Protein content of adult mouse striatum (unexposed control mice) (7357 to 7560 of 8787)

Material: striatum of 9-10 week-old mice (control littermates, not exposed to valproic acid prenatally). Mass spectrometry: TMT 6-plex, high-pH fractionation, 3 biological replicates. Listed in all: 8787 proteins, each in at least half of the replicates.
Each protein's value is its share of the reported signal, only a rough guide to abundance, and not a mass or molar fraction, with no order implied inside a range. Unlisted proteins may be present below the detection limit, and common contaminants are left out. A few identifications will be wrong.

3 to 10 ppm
gene	name
Abhd1	Protein ABHD1
Abhd2	Monoacylglycerol lipase ABHD2
Acacb	Acetyl-CoA carboxylase 2
Accs	1-aminocyclopropane-1-carboxylate synthase-like protein 1
Actr5	Actin-related protein 5
Adgrf5	Adhesion G protein-coupled receptor F5
Adipor1	Adiponectin receptor protein 1
Alkbh3	Alpha-ketoglutarate-dependent dioxygenase alkB homolog 3
Amigo2	Amphoterin-induced protein 2
Ankrd16	Ankyrin repeat domain-containing protein 16
Ankrd33b	Ankyrin repeat domain-containing protein 33B
Ap5z1	AP-5 complex subunit zeta-1
Arl14ep	ARL14 effector protein
Arl4c	ADP-ribosylation factor-like protein 4C
Atg4d	Cysteine protease ATG4D
B3glct	Beta-1,3-glucosyltransferase
Bacc1	BPTF-associated chromatin complex component 1
Baiap2l1	BAR/IMD domain-containing adapter protein 2-like 1
Bcl7a	B-cell CLL/lymphoma 7 protein family member A
Bdnf	Neurotrophic factor BDNF precursor form
Brcc3dc	Lys-63-specific deubiquitinase BRCC36-like
Cables1	CDK5 and ABL1 enzyme substrate 1
Cacna1d	Voltage-dependent L-type calcium channel subunit alpha-1D
Capn15	Calpain-15
Casp9	Caspase-9
Cavin3	Caveolae-associated protein 3
Ccdc174	Coiled-coil domain-containing protein 174
Ccdc181	Coiled-coil domain-containing protein 181
Cebpzos	Protein CEBPZOS
Cep350	Centrosome-associated protein 350
Cggbp1	CGG triplet repeat-binding protein 1
Chrm2	Muscarinic acetylcholine receptor M2
Chrm3	Muscarinic acetylcholine receptor M3
Cntrob	Centrobin
Col12a1	Collagen alpha-1(XII) chain
Col25a1	Collagen alpha-1(XXV) chain
Crabp2	Cellular retinoic acid-binding protein 2
Crtc2	CREB-regulated transcription coactivator 2
Ctnnbip1	Beta-catenin-interacting protein 1
Ctsh	Pro-cathepsin H
Cuedc1	CUE domain-containing protein 1
Cuta	Protein CutA
Daxx	Death domain-associated protein 6
Dcaf12l1	DDB1- and CUL4-associated factor 12-like protein 1
Dguok	Deoxyguanosine kinase, mitochondrial
Dhrs11	Dehydrogenase/reductase SDR family member 11
Dnlz	DNL-type zinc finger protein
Dok5	Docking protein 5
Dph6	Diphthine--ammonia ligase
Eno3	Beta-enolase
Ess2	Splicing factor ESS-2 homolog
Fbh1	F-box DNA helicase 1
Fcer1g	High affinity immunoglobulin epsilon receptor subunit gamma
Fcgr3	Low affinity immunoglobulin gamma Fc region receptor III
Ficd	Protein adenylyltransferase FICD
Fkbp10	Peptidyl-prolyl cis-trans isomerase FKBP10
Galnt18	Polypeptide N-acetylgalactosaminyltransferase 18
Gas6	Growth arrest-specific protein 6
Gbp1	Guanylate-binding protein 1
Gls2	Glutaminase liver isoform, mitochondrial
Golim4	Golgi integral membrane protein 4
Gpat4	Glycerol-3-phosphate acyltransferase 4
Gtf2h4	General transcription factor IIH subunit 4
Gtpbp8	GTP-binding protein 8
Hcn4	Potassium/sodium hyperpolarization-activated cyclic nucleotide-gated channel 4
Heatr6	HEAT repeat-containing protein 6
Hhatl	Protein-cysteine N-palmitoyltransferase HHAT-like protein
Hkdc1	Hexokinase HKDC1
Ift25	Intraflagellar transport protein 25 homolog
Inip	SOSS complex subunit C
Ip6k2	Inositol hexakisphosphate kinase 2
Itga9	Integrin alpha-9
Jak3	Tyrosine-protein kinase JAK3
Kcnj9	G protein-activated inward rectifier potassium channel 3
Kdm4a	Lysine-specific demethylase 4A
Kif1c	Kinesin-like protein KIF1C
Klc3	Kinesin light chain 3
Lamc3	Laminin subunit gamma-3
Lamtor5	Ragulator complex protein LAMTOR5
Ldlr	Low-density lipoprotein receptor
Lrch4	Leucine-rich repeat and calponin homology domain-containing protein 4
Lrrc3b	Leucine-rich repeat-containing protein 3B
Lrrc61	Leucine-rich repeat-containing protein 61
Lrrk1	Leucine-rich repeat serine/threonine-protein kinase 1
Malsu1	Mitochondrial assembly of ribosomal large subunit protein 1
Manbal	Protein MANBAL
Map3k20	Mitogen-activated protein kinase kinase kinase 20
Map3k3	Mitogen-activated protein kinase kinase kinase 3
Max	Protein max
Med11	Mediator of RNA polymerase II transcription subunit 11
Med20	Mediator of RNA polymerase II transcription subunit 20
Mettl2	tRNA N(3)-cytidine methyltransferase METTL2
Mfap3l	Microfibrillar-associated protein 3-like
Mid1ip1	Mid1-interacting protein 1
Mlf1	Myeloid leukemia factor 1
Mpv17l2	Mpv17-like protein 2
Mrpl30	Large ribosomal subunit protein uL30m
Mrpl51	Large ribosomal subunit protein mL51
Mterf3	Transcription termination factor 3, mitochondrial
Mthfsd	Methenyltetrahydrofolate synthase domain-containing protein
Mtrfr	Mitochondrial translation release factor in rescue
Mypop	Myb-related transcription factor, partner of profilin
Naa20	N-alpha-acetyltransferase 20
Naa60	N-alpha-acetyltransferase 60
Ncoa4	Nuclear receptor coactivator 4
Neurl1	E3 ubiquitin-protein ligase NEURL1
Nfyc	Nuclear transcription factor Y subunit gamma
Nip7	60S ribosome subunit biogenesis protein NIP7 homolog
Nmi	N-myc-interactor
Nudt17	m7GpppN-mRNA hydrolase NUDT17
Nup42	Nucleoporin NUP42
Odf2	Outer dense fiber protein 2
Pamr1	Inactive serine protease PAMR1
Papln	Papilin
Parp2	Poly [ADP-ribose] polymerase 2
Pcbp4	Poly(rC)-binding protein 4
Pde6d	Retinal rod rhodopsin-sensitive cGMP 3',5'-cyclic phosphodiesterase subunit delta
Peds1	Plasmanylethanolamine desaturase 1
Peli2	E3 ubiquitin-protein ligase pellino homolog 2
Pias1	E3 SUMO-protein ligase PIAS1
Pla2g4a	Cytosolic phospholipase A2
Pltp	Phospholipid transfer protein
Pm20d2	Xaa-Arg dipeptidase
Polr1c	DNA-directed RNA polymerases I and III subunit RPAC1
Polr1e	DNA-directed RNA polymerase I subunit RPA49
Polr3f	DNA-directed RNA polymerase III subunit RPC6
Psmb8	Proteasome subunit beta type-8
Pter	N-acetyltaurine hydrolase
Pttg1ip	Pituitary tumor-transforming gene 1 protein-interacting protein
Q3UPC7	Uncharacterized protein KIAA0825 homolog
Q8BWG4	Uncharacterized protein KIAA1755 homolog
Q8WUR0	Protein C19orf12 homolog
Rapgef5	Rap guanine nucleotide exchange factor 5
Rarb	Retinoic acid receptor beta
Rasgef1c	Ras-GEF domain-containing family member 1C
Raver2	Ribonucleoprotein PTB-binding 2
Rbm34	RNA-binding protein 34
Rfc5	Replication factor C subunit 5
Rfx1	MHC class II regulatory factor RFX1
Rhbdl3	Rhomboid-related protein 3
Rhoq	Rho-related GTP-binding protein RhoQ
Rigi	Antiviral innate immune response receptor RIG-I
Rlig1	RNA ligase 1
Rnf187	E3 ubiquitin-protein ligase RNF187
Rps27	Small ribosomal subunit protein eS27
Rrp9	U3 small nucleolar RNA-interacting protein 2
Sap130	Histone deacetylase complex subunit SAP130
Scn9a	Sodium channel protein type 9 subunit alpha
Sema3f	Semaphorin-3F
Sema6a	Semaphorin-6A
Sfmbt1	Scm-like with four MBT domains protein 1
Sgcd	Delta-sarcoglycan
Sirt4	NAD-dependent protein lipoamidase sirtuin-4, mitochondrial
Slc22a4	Solute carrier family 22 member 4
Slc25a21	Mitochondrial 2-oxodicarboxylate carrier
Slc35f6	Solute carrier family 35 member F6
Slc45a4	Solute carrier family 45 member 4
Slc7a3	Cationic amino acid transporter 3
Slco1a4	Solute carrier organic anion transporter family member 1A4
Smc5	Structural maintenance of chromosomes protein 5
Sntg1	Gamma-1-syntrophin
Sp3	Transcription factor Sp3
Srek1	Splicing regulatory glutamine/lysine-rich protein 1
Sting1	Stimulator of interferon genes protein
Stmn4	Stathmin-4
Tada1	Transcriptional adapter 1
Taf12	Transcription initiation factor TFIID subunit 12
Tafazzin	Tafazzin
Tbc1d12	TBC1 domain family member 12
Tbr1	T-box brain protein 1
Tent4b	Terminal nucleotidyltransferase 4B
Thumpd2	U6 snRNA (guanine-N(2))-methyltransferase THUMPD2
Tmco3	Transmembrane and coiled-coil domain-containing protein 3
Tmem119	Transmembrane protein 119
Tmem185a	Transmembrane protein 185A
Tmem38b	Trimeric intracellular cation channel type B
Tnfaip6	Tumor necrosis factor-inducible gene 6 protein
Top3a	DNA topoisomerase 3-alpha
Trafd1	TRAF-type zinc finger domain-containing protein 1
Trim26	Tripartite motif-containing protein 26
Trim8	E3 ubiquitin-protein ligase TRIM8
Trnau1ap	tRNA selenocysteine 1-associated protein 1
Trpc4	Short transient receptor potential channel 4
Trpm7	Transient receptor potential cation channel subfamily M member 7
Tspyl1	Testis-specific Y-encoded-like protein 1
Txndc15	Thioredoxin domain-containing protein 15
U2af1l4	Splicing factor U2AF 26 kDa subunit
Ubn1	Ubinuclein-1
Uck2	Uridine-cytidine kinase 2
Vps13b	Intermembrane lipid transfer protein VPS13B
Vstm2b	V-set and transmembrane domain-containing protein 2B
Vwa1	von Willebrand factor A domain-containing protein 1
Wdfy2	WD repeat and FYVE domain-containing protein 2
Whr1	Winged helix repair factor 1
Zc3h12c	Probable ribonuclease ZC3H12C
Zcchc17	Zinc finger CCHC domain-containing protein 17
Zdhhc9	Palmitoyltransferase ZDHHC9
Znf148	Zinc finger protein 148
Znf609	Zinc finger protein 609
Znf771	Zinc finger protein 771
Znf787	Zinc finger protein 787
Znf827	Zinc finger protein 827
Zranb1	Ubiquitin thioesterase Zranb1
Zscan21	Zinc finger and SCAN domain-containing protein 21